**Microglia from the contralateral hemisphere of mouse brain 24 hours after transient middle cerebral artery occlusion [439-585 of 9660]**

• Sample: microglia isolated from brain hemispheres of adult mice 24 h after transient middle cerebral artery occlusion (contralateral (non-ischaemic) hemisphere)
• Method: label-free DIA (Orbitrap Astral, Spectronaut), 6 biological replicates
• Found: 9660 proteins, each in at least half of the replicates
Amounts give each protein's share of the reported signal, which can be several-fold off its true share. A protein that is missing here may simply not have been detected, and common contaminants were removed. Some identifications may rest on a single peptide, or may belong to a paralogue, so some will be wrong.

| rank | gene | amount (%) | seen in |
| --- | --- | --- | --- |
| 439 | Atp2a2 | 0.032 | 6/6 |
| 440 | Srsf9 | 0.032 | 6/6 |
| 441 | Ndufa13 | 0.032 | 6/6 |
| 442 | Acadl | 0.032 | 6/6 |
| 443 | Plek | 0.032 | 6/6 |
| 444 | Impa1 | 0.031 | 6/6 |
| 445 | Actn4 | 0.031 | 6/6 |
| 446 | Samhd1 | 0.031 | 6/6 |
| 447 | Snrpf | 0.031 | 6/6 |
| 448 | Sypl1 | 0.031 | 6/6 |
| 449 | Ddost | 0.031 | 6/6 |
| 450 | Rps3 | 0.031 | 6/6 |
| 451 | Scai | 0.031 | 6/6 |
| 452 | Snd1 | 0.031 | 6/6 |
| 453 | Dcps | 0.031 | 6/6 |
| 454 | Folr1 | 0.031 | 6/6 |
| 455 | U2af2 | 0.031 | 6/6 |
| 456 | Pdcd6ip | 0.031 | 6/6 |
| 457 | Scp2 | 0.031 | 6/6 |
| 458 | Sec61b | 0.03 | 6/6 |
| 459 | Snrpe | 0.03 | 6/6 |
| 460 | Phb1 | 0.03 | 6/6 |
| 461 | Clic4 | 0.03 | 6/6 |
| 462 | Uqcrfs1 | 0.03 | 6/6 |
| 463 | Ppp2r1a | 0.03 | 6/6 |
| 464 | Bsg | 0.03 | 6/6 |
| 465 | Kpnb1 | 0.03 | 6/6 |
| 466 | Vapb | 0.03 | 6/6 |
| 467 | Cox6b1 | 0.03 | 6/6 |
| 468 | Rpl22 | 0.03 | 6/6 |
| 469 | Tufm | 0.03 | 6/6 |
| 470 | Alyref2 | 0.03 | 6/6 |
| 471 | Snrpd2 | 0.03 | 6/6 |
| 472 | Csrp1 | 0.03 | 6/6 |
| 473 | Prpf38b | 0.03 | 6/6 |
| 474 | Npc2 | 0.03 | 6/6 |
| 475 | Tbca | 0.03 | 6/6 |
| 476 | Cyc1 | 0.029 | 6/6 |
| 477 | Naca | 0.029 | 6/6 |
| 478 | Mapre1 | 0.029 | 6/6 |
| 479 | Cst3 | 0.029 | 6/6 |
| 480 | Smarcc1 | 0.029 | 6/6 |
| 481 | Nid1 | 0.029 | 6/6 |
| 482 | Ptgds | 0.029 | 6/6 |
| 483 | Sucla2 | 0.029 | 6/6 |
| 484 | Atp5mg | 0.029 | 6/6 |
| 485 | Gsn | 0.029 | 6/6 |
| 486 | Idh1 | 0.029 | 6/6 |
| 487 | Acox1 | 0.029 | 6/6 |
| 488 | Phgdh | 0.029 | 6/6 |
| 489 | Anxa6 | 0.029 | 6/6 |
| 490 | Nutf2 | 0.029 | 6/6 |
| 491 | Lrsam1 | 0.029 | 6/6 |
| 492 | Cmpk1 | 0.029 | 6/6 |
| 493 | Hnrnpab | 0.029 | 6/6 |
| 494 | Gpm6a | 0.029 | 6/6 |
| 495 | Mbnl1 | 0.029 | 6/6 |
| 496 | Uqcrh | 0.029 | 6/6 |
| 497 | Dnal1 | 0.028 | 6/6 |
| 498 | Qki | 0.028 | 6/6 |
| 499 | Apex1 | 0.028 | 6/6 |
| 500 | Ccser2 | 0.028 | 6/6 |
| 501 | Cyrib | 0.028 | 6/6 |
| 502 | Psma4 | 0.028 | 6/6 |
| 503 | Twf2 | 0.028 | 6/6 |
| 504 | Cyb5r3 | 0.028 | 6/6 |
| 505 | Psma6 | 0.028 | 6/6 |
| 506 | Naga | 0.028 | 6/6 |
| 507 | Vwa5a | 0.028 | 6/6 |
| 508 | Eno3 | 0.028 | 6/6 |
| 509 | Lsm8 | 0.028 | 6/6 |
| 510 | Lamb2 | 0.028 | 6/6 |
| 511 | Acads | 0.028 | 6/6 |
| 512 | Pds5a | 0.028 | 6/6 |
| 513 | Rbm8a | 0.028 | 6/6 |
| 514 | Ssr1 | 0.028 | 6/6 |
| 515 | Khdrbs1 | 0.028 | 6/6 |
| 516 | Ctsc | 0.028 | 6/6 |
| 517 | Lmna | 0.028 | 6/6 |
| 518 | Hnrnpul2 | 0.028 | 6/6 |
| 519 | Cd68 | 0.028 | 6/6 |
| 520 | Rps21 | 0.028 | 6/6 |
| 521 | Coro1b | 0.028 | 6/6 |
| 522 | Csnk2a1 | 0.028 | 6/6 |
| 523 | Hprt1 | 0.027 | 6/6 |
| 524 | Cct8 | 0.027 | 6/6 |
| 525 | Pum3 | 0.027 | 6/6 |
| 526 | Cbx1 | 0.027 | 6/6 |
| 527 | Erlin2 | 0.027 | 6/6 |
| 528 | Mapk1 | 0.027 | 6/6 |
| 529 | Pgd | 0.027 | 6/6 |
| 530 | Fam76b | 0.027 | 6/6 |
| 531 | Chmp4b | 0.027 | 6/6 |
| 532 | Tpm1 | 0.027 | 6/6 |
| 533 | Nherf1 | 0.027 | 6/6 |
| 534 | Clint1 | 0.027 | 6/6 |
| 535 | Psma7 | 0.027 | 6/6 |
| 536 | Myh10 | 0.027 | 6/6 |
| 537 | Rtn3 | 0.027 | 6/6 |
| 538 | Actg1 | 0.026 | 6/6 |
| 539 | Ivd | 0.026 | 6/6 |
| 540 | Cisd1 | 0.026 | 6/6 |
| 541 | Srp14 | 0.026 | 6/6 |
| 542 | Rab6a | 0.026 | 6/6 |
| 543 | Gng5 | 0.026 | 6/6 |
| 544 | Snrpb/Snrpn | 0.026 | 6/6 |
| 545 | Aldh6a1 | 0.026 | 6/6 |
| 546 | Qdpr | 0.026 | 6/6 |
| 547 | Tln1 | 0.026 | 6/6 |
| 548 | Psma8 | 0.026 | 6/6 |
| 549 | Sptan1 | 0.026 | 6/6 |
| 550 | Rpn1 | 0.026 | 6/6 |
| 551 | Rnaset2a/Rnaset2b | 0.026 | 6/6 |
| 552 | Gng12 | 0.026 | 6/6 |
| 553 | Lysmd3 | 0.025 | 4/6 |
| 554 | Macroh2a1 | 0.025 | 6/6 |
| 555 | Tubb2b | 0.025 | 6/6 |
| 556 | Numa1 | 0.025 | 6/6 |
| 557 | Dlat | 0.025 | 6/6 |
| 558 | Suclg1 | 0.025 | 6/6 |
| 559 | Ak1 | 0.025 | 6/6 |
| 560 | Cbr2 | 0.025 | 6/6 |
| 561 | Ddx1 | 0.025 | 6/6 |
| 562 | Gnptg | 0.025 | 6/6 |
| 563 | Pi4ka | 0.025 | 6/6 |
| 564 | Fh | 0.025 | 6/6 |
| 565 | Itgb1 | 0.025 | 6/6 |
| 566 | Acat1 | 0.025 | 6/6 |
| 567 | Sf3b3 | 0.025 | 6/6 |
| 568 | Atp6v1a | 0.025 | 6/6 |
| 569 | Safb | 0.025 | 6/6 |
| 570 | Abcb1a | 0.025 | 6/6 |
| 571 | Rps28 | 0.025 | 6/6 |
| 572 | Psma2 | 0.025 | 6/6 |
| 573 | M6pr | 0.025 | 6/6 |
| 574 | Tagln | 0.024 | 6/6 |
| 575 | Mpeg1 | 0.024 | 6/6 |
| 576 | Ube2d2 | 0.024 | 6/6 |
| 577 | Uba1 | 0.024 | 6/6 |
| 578 | Eef1g | 0.024 | 6/6 |
| 579 | Rps6ka3 | 0.024 | 6/6 |
| 580 | Dnajc10 | 0.024 | 6/6 |
| 581 | Cltb | 0.024 | 6/6 |
| 582 | Pgls | 0.024 | 6/6 |
| 583 | Tmed2 | 0.024 | 6/6 |
| 584 | Nup88 | 0.024 | 6/6 |
| 585 | Atp6v0d1 | 0.024 | 6/6 |